**TG 22:4_38:4**

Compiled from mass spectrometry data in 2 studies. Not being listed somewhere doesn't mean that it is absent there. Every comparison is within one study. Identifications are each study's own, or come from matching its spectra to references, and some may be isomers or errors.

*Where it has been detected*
  liver (Mus musculus)	1 study
  liver tumor (Mus musculus)	1 study

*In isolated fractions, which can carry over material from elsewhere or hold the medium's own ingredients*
  SH-SY5Y cells, endolysosomes (Homo sapiens)	1 study

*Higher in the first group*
  high fat diet vs control diet, both PBS injected [liver of adult male C57BL/6N mice]: 7.8x (n=4)
  tumor vs adjacent liver, high fat diet with diethylnitrosamine [hepatocellular carcinoma tumor tissue of adult male C57BL/6N mice vs liver of adult male C57BL/6N mice]: 3.3x (n=4)